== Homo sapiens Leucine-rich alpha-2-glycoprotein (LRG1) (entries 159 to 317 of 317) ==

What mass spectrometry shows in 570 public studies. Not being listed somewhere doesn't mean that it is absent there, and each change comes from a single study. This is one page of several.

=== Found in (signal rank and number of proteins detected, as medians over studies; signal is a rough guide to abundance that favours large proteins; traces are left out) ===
• white matter  no. 3000 of 4700 (2 studies, 1700 to 4200)
• choroid plexus organoids  no. 3400 of 6300 (1 study)
• hippocampus  no. 3200 of 5300 (1 study)
• prostate cancer organoids  no. 3700 of 7100 (1 study)
• cerebral cortex  no. 3400 of 6100 (2 studies, 2900 to 4000)
• colon goblet cells  no. 3600 of 6800 (1 study)
• MOLM-13 cells  no. 3900 of 7600 (2 studies, 3800 to 4000)
• embryonic stem cells  no. 4300 of 9000 (1 study)
• H441 cells  no. 4000 of 7700 (2 studies, 2900 to 5100)
• brain  no. 3600 of 6300 (1 study)
• HT-29 cells  no. 4400 of 9100 (3 studies, 2800 to 6200)
• naive T cells  no. 3600 of 5400 (1 study)
• kidney tubules  no. 3400 of 5000 (1 study)
• MM6 cells  no. 3800 of 5900 (1 study)
• peripheral blood mononuclear cells  no. 4400 of 6600 (1 study)
• mobilized peripheral blood CD34+ cells  no. 5600 of 8300 (1 study)
• embryoid bodies  no. 6200 of 9500 (1 study)
• foreskin fibroblasts  no. 6200 of 9000 (1 study)
• MDA-MB-468 cells  no. 7300 of 11000 (1 study)

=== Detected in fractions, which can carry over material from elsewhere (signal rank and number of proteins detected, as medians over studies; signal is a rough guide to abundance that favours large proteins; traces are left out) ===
• ascites, depleted of abundant proteins  no. 16 of 420 (1 study)
• amniotic fluid, depleted of abundant proteins (Homo sapiens with Human cytomegalovirus)  no. 25 of 960 (1 study)
• urine, light chain extract  no. 17 of 160 (1 study)
• blood, depleted of abundant proteins  no. 38 of 710 (1 study)
• kidney machine perfusate, depleted of abundant proteins  no. 40 of 600 (1 study)
• vitreous humor, depleted of abundant proteins  no. 26 of 210 (1 study)
• monocyte-derived macrophages, culture medium  no. 55 of 930 (1 study)
• synovial fluid, depleted of abundant proteins  no. 34 of 350 (1 study)
• cerebrospinal fluid, depleted of abundant proteins  no. 59 of 750 (3 studies, 49 to 66)
• HepaRG cells, culture medium  no. 36 of 260 (1 study)
• blood plasma, perchloric acid-soluble fraction  no. 58 of 660 (1 study)
• aqueous humor, depleted of abundant proteins  no. 54 of 530 (1 study)
• blood plasma, depleted of abundant proteins  no. 52 of 480 (40 studies, middle half 40 to 74)
• urine, extracellular vesicles  no. 81 of 1100 (7 studies, 13 to 330)
• colorectal cancer organoids, culture medium  no. 160 of 3700 (1 study)
• breast milk, milk serum  no. 37 of 200 (1 study)
• blood serum, depleted of abundant proteins  no. 56 of 440 (17 studies, middle half 44 to 74)
• blood plasma, depleted of abundant proteins (Homo sapiens with Salmonella enterica)  no. 51 of 350 (1 study)
• BxPC-3 cells, culture medium  no. 140 of 2600 (1 study)
• blood serum, extracellular vesicles (Homo sapiens with Mycobacterium tuberculosis)  no. 55 of 390 (1 study)
• primary NK cells, extracellular vesicles  no. 150 of 1700 (1 study)
• H1975 cells, culture medium  no. 91 of 640 (1 study)
• bronchoalveolar lavage fluid, depleted of abundant proteins  no. 130 of 1200 (2 studies, 35 to 220)
• blood serum, extracellular vesicles  no. 91 of 580 (2 studies, 73 to 110)
• ascites, extracellular vesicles  no. 190 of 2400 (2 studies, 74 to 310)
• nasal epithelial cells, mucus  no. 250 of 4000 (1 study)
• bronchial epithelial cells, mucus  no. 250 of 4000 (1 study)
• iPSC-derived cardiac fibroblast matrix, decellularized extracellular matrix  no. 310 of 5700 (1 study)
• ascites, soluble fraction  no. 84 of 380 (1 study)
• COLO 205 cells, culture medium  no. 230 of 2200 (1 study)
• A431 cells, culture medium  no. 180 of 1100 (1 study)
• skin, cellular extract  no. 220 of 1500 (1 study)
• neutrophils, neutrophil extracellular traps  no. 150 of 640 (1 study)
• bronchial epithelial cells, apical secretome  no. 140 of 500 (1 study)
• blood plasma, extracellular vesicles  no. 170 of 740 (7 studies, 41 to 540)
• HT-29 cells, culture medium  no. 290 of 2200 (1 study)
• MRC-5 cells, extracellular vesicles  no. 200 of 830 (1 study)
• leukocyte- and platelet-rich fibrin, culture medium  no. 240 of 900 (1 study)
• MDA-MB-468 cells, culture medium  no. 410 of 2400 (1 study)
• amniotic fluid, extracellular vesicles  no. 490 of 3400 (2 studies, 450 to 530)
• cerebrospinal fluid, extracellular vesicles  no. 340 of 1300 (1 study)
• platelets, secretome  no. 480 of 1900 (1 study)
• SW480 cells, culture medium  no. 890 of 5100 (1 study)
• lung, soluble fraction  no. 600 of 2300 (1 study)
• LS1034 cells, culture medium  no. 1100 of 5700 (1 study)
• pancreatic cancer cell lines, culture medium  no. 980 of 4100 (1 study)
• colorectal cancer cell lines, culture medium  no. 1000 of 4100 (1 study)
• retina, lysis buffer extract  no. 1200 of 4400 (1 study)

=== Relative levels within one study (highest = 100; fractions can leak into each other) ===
• HT-29 cells 100, induced pluripotent stem cells 45, RKO cells 17
• embryonic stem cells 100, foreskin fibroblasts 45, embryoid bodies 38
• pancreatic cancer cell lines culture medium 100, colorectal cancer cell lines culture medium 77, cancer-associated fibroblasts culture medium 51, lung cancer cell lines culture medium 38
• NCI-H1975 cells culture medium 100, NCI-H1437 cells culture medium 57, NCI-H23 cells culture medium 2
• fractions of blood plasma: depleted of abundant proteins 100, whole 52, extracellular vesicles 37

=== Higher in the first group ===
• bacterial infection vs viral infection [blood plasma of children, depleted of 12 abundant proteins]: 1.7× (n=38)
• colorectal cancer vs healthy [blood plasma depleted of the 14 most abundant proteins from adults]: 1.6× (n=34)
• MIS-C acute stage vs febrile viral infection [blood plasma of children]: 2.7× (n=16)
• dilated cardiomyopathy vs healthy controls [blood plasma of adult humans depleted of 14 abundant proteins]: 1.7× (n=25)
• rare dermatological genetic disease patients vs control patients [blood plasma from adult human patients with a rare dermatological genetic disease vs blood plasma from adult human control patients]: 1.9× (n=5)
• wild-type toxigenic S. Typhi infection at diagnosis vs baseline before infection [immunodepleted blood plasma of adult volunteers in a typhoid challenge study]: 3.3× (n=10)
• toxin-negative S. Typhi infection at diagnosis vs baseline before infection [immunodepleted blood plasma of adult volunteers in a typhoid challenge study]: 3.4× (n=10)
• 30-day non-survivors vs survivors, baseline plasma in acute decompensation of cirrhosis [abundant-protein-depleted blood plasma from patients with acute decompensation of cirrhosis]: 1.6× (n=50)
• subacute spinal cord injury vs uninjured [blood plasma of adult humans]: 1.5× (n=15)
• gastric carcinoma after surgery vs healthy controls [low molecular weight protein fraction of human serum]: 3.2× (n=13)
• after surgery vs before surgery in gastric carcinoma patients [low molecular weight protein fraction of human serum]: 2.1× (n=13)
• COVID-19 patients vs healthy controls [high-abundance-protein-depleted serum from adult humans]: 1.5× (n=7)
• delivery vs third trimester of pregnancy [serum from mothers in a mother-infant cohort]: 1.7× (n=22)
• first postoperative day vs before surgery [serum of patients undergoing elective major surgery]: 4.9× (n=20)
• activated TB vs controls [serum extracellular vesicles from healthy adult volunteers in a TB risk study]: 2.2× (n=16)
• tuberculosis at diagnosis vs controls [extracellular vesicles isolated from human serum]: 2.2× (n=16)
• tuberculosis at diagnosis vs the same cases at baseline [extracellular vesicles isolated from human serum]: 2× (n=16)
• ARDS vs healthy controls [serum from human adults]: 4.3× (n=5)
• ventilator-associated pneumonia vs healthy controls [serum from human adults]: 5.5× (n=4)
• subarachnoid hemorrhage vs control [cerebrospinal fluid from human patients]: 1.7× (n=4)
• TXNIP knockout vs non-targeting control [serum-free conditioned medium (secretome) of human DLD1 colorectal cancer cells]: 1.4× (n=3)
• toxic epidermal necrolysis vs healthy skin [pan-cytokeratin-positive keratinocytes laser-microdissected from FFPE skin biopsies of people]: quantified only in TEN (n=5)
• differentiated glioma cells vs glioma stem-like cells [conditioned medium of patient-derived human glioblastoma cell lines MGG4, MGG6 and MGG8]: quantified only in differentiated cells (n=3)
• 10 mM FAC vs untreated [human Huh7 hepatoma cells]: 1.8× (n=4)
• 10 mM FAC with copper vs untreated [human Huh7 hepatoma cells]: 1.7× (n=4)
• LPS (24 h) vs unstimulated [human iPSC-derived macrophages (KOLF2 line) differentiated in culture]: 3.7× (n=3)
• ATP6V1E1 knockdown vs non-targeting control [lysosomes isolated by Lyso-IP from human K562 CRISPRi cells (total lysosomal extract)]: 5.3× (n=3)
• elderly vs young adults [platelet-rich plasma from healthy human volunteers, depleted of high-abundance proteins]: 5.5× (n=6)
• diclofenac (6 h) vs untreated [primary human hepatocytes in culture]: 1.7× (n=3)
• primary ciliary dyskinesia vs cystic fibrosis before therapy [sputum of adults and adolescents]: 1.7× (n=29)
• primary ciliary dyskinesia vs cystic fibrosis on elexacaftor/tezacaftor/ivacaftor therapy [sputum of adults and adolescents]: 1.7× (n=29)
• squamous cell carcinoma vs basal cell carcinoma [tumour interstitial fluid from human skin tumour biopsies]: 2.1× (n=7)
• CKD stage 3 vs healthy controls [urine of adult people]: 3.7× (n=6)
• recipients 4 weeks after transplantation vs donors before transplantation [urine of people in living kidney transplantation]: 3.1× (n=23)
• recipients 1 year after transplantation vs donors before transplantation [urine of people in living kidney transplantation]: 5.9× (n=4)
• reconditioning with whole blood vs decellularized [tissue-engineered human veins]: 3.8× (n=15)

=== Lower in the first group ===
• MIS-C fully recovered vs MIS-C acute stage [blood plasma of children]: 4.5× (n=8)
• 1 month after liposomal amphotericin B treatment vs active disease before treatment [plasma-derived extracellular vesicles from patients with visceral leishmaniasis]: 2.2× (n=3, technical repeats)
• 3 months after liposomal amphotericin B treatment vs active disease before treatment [plasma-derived extracellular vesicles from patients with visceral leishmaniasis]: 3.3× (n=3, technical repeats)
• 4 months after COVID-19 vs acute phase [serum from human adults depleted of abundant proteins]: 5.5× (n=16)
• triple-negative breast tumor vs matched adjacent non-tumor tissue [surgically resected breast tissue from patients with triple-negative breast cancer]: 4.6× (n=9)
• hESC-macrophage engraftment vs no macrophages, day 3 [engineered cardiac microtissues from human embryonic stem cell-derived cardiomyocytes and fibroblasts]: 1.9× (n=7)
• colorectal cancer tumor vs adjacent normal tissue [colon tissue from colorectal cancer patients]: 1.8× (n=45)
• colorectal adenocarcinoma vs matched benign colonic mucosa [colorectal adenocarcinoma tissue of colorectal cancer patients vs colonic mucosa of colorectal cancer patients]: 1.6× (n=15)
• embryoid body differentiation vs undifferentiated stem cells [embryoid bodies differentiated from human H9 embryonic stem cells vs human H9 embryonic stem cells]: 2.7× (n=3)
• embryoid body differentiation vs undifferentiated stem cells [embryoid bodies differentiated from human HS980 embryonic stem cells vs human HS980 embryonic stem cells]: 2.4× (n=3)
• active eosinophilic esophagitis vs controls without active disease [esophageal biopsies from people]: 1.9× (n=15)
• Barth syndrome vs non-failing donors [left ventricular heart tissue of humans]: 2.6× (n=13)
• 1 µM tebufenpyrad (24 h) vs DMSO solvent control [culture medium of differentiated human HepaRG cells]: 3.2× (n=3)
• 5 µM tebufenpyrad (24 h) vs DMSO solvent control [culture medium of differentiated human HepaRG cells]: 18× (n=3)
• 10 µM tebufenpyrad (24 h) vs DMSO solvent control [culture medium of differentiated human HepaRG cells]: 44× (n=3)
• 10 µM tebufenpyrad vs DMSO solvent control, 4 h [culture medium of differentiated human HepaRG cells]: 3.1× (n=3); this study has 2 more such comparisons
• MERS-CoV infection (24 h) vs mock [human Huh7 hepatoma cells]: 1.6× (n=3)
• 5 uM alpha-amanitin (24 h) vs DMSO control [secretome (conditioned medium) of human Huh-7 cells]: 1.5× (n=2)
• compound T (48 h) vs DMSO [human LNCaP cells]: 1.8× (n=3)
• lung adenocarcinoma vs matched adjacent normal lung [surgically resected lung tissue from lung adenocarcinoma patients]: 1.6× (n=22)
• lung tumor vs normal tumor-adjacent tissue [lung tissue of non-small cell lung cancer patients]: 1.8× (n=25)
• E6 medium (no FGF2 or TGFβ, 48 h) vs E8 medium [conditioned culture medium of human Man-13 embryonic stem cells]: 2.8× (n=4)
• IFN-γ (24 h) vs no IFN-γ, both with negative control siRNA [human NCI-H1944 lung adenocarcinoma cells]: 2.8× (n=3)
• IFN-γ (48 h) vs no IFN-γ, both with negative control siRNA [human NCI-H1944 lung adenocarcinoma cells]: 3.8× (n=3)
• IFN-γ (24 h) vs no IFN-γ, both with PTP4A1 siRNA [human NCI-H1944 lung adenocarcinoma cells]: 2.6× (n=3)
• IFN-γ (48 h) vs no IFN-γ, both with PTP4A1 siRNA [human NCI-H1944 lung adenocarcinoma cells]: 2.8× (n=3)
• HFrEF without right ventricular dysfunction vs non-failing donor hearts [right ventricular myocardium of human hearts]: 2.3× (n=10)
• HFrEF with right ventricular dysfunction vs non-failing donor hearts [right ventricular myocardium of human hearts]: 2.1× (n=10)
• psoriatic lesional skin vs healthy skin [skin biopsies of human volunteers and psoriasis patients]: 2× (n=5)
• 7 days after wounding vs 1 day after wounding [full-thickness skin biopsies from leg wounds of healthy older adults]: 1.3× (n=14)
• abrocitinib 4 weeks vs before treatment, lesional skin [skin tape strips from adults with moderate-to-severe atopic dermatitis, abrocitinib arm]: 3× (n=11)
• TNF plus cycloheximide (4 h) vs before treatment [culture supernatant of human THP-1 cells]: 3.2× (n=4)
• TNF plus cycloheximide (24 h) vs before treatment [culture supernatant of human THP-1 cells]: 5.5× (n=4)
• TNF plus Smac mimetic plus IDN-6556 (7 h) vs untreated [culture supernatant of human U937 cells]: 20× (n=4)
• IDN-6556 added to TNF plus Smac mimetic (7 h) [culture supernatant of human U937 cells]: 16× (n=4)
• 100 mM ethanol for 48 h vs untreated [human VL-17A cells (HepG2 derivative overexpressing alcohol dehydrogenase and CYP2E1)]: 1.8× (n=5)

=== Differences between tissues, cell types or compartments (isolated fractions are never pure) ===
• EV-rich SEC fraction vs bulk protein SEC fraction [Homo sapiens ascites]: 18× lower (n=12)
• extracellular vesicles vs neat plasma [Homo sapiens blood plasma]: 2.5× lower (n=2, technical repeats)
• milk fat globule membrane fraction vs intact milk fat globules [washed milk fat globules from human breast milk]: 2.9× lower (n=12)
• immune-enriched vs tumor-enriched cellular neighborhood [archival FFPE triple-negative breast cancer tissue, laser-microdissected cellular neighborhoods]: 3.9× higher (n=4)
• extracellular vesicles vs input CSF [Homo sapiens cerebrospinal fluid]: 5.7× lower (n=2, technical repeats)
• fibroblastic foci vs IPF alveoli [laser-capture microdissected formalin-fixed lung tissue from humans]: 4.5× higher (n=12)
• foreskin fibroblasts vs H9 embryonic stem cells [Homo sapiens]: 2.2× lower (n=3)
• foreskin fibroblasts vs HS980 embryonic stem cells [Homo sapiens]: 2.1× lower (n=3)
• hepatic stellate cells vs hepatocytes [Homo sapiens]: quantified only in Hepatocytes (n=3)
• HT-29 cells vs iPSCs [Homo sapiens]: 2.2× higher (n=3)
• liver sinusoidal endothelial cells vs hepatocytes [Homo sapiens]: quantified only in Hepatocytes (n=3)
• low-density vs normal-density neutrophils, both from G-CSF-treated donors [Homo sapiens]: 3.8× lower (n=6)
• low-density vs normal-density neutrophils, both after surgery [Homo sapiens]: 2.6× lower (n=4)
• islets vs exocrine tissue, non-pregnant [Homo sapiens]: 2.3× lower (n=6)
• stroma vs tumor epithelium [Homo sapiens]: 2.7× higher (n=15)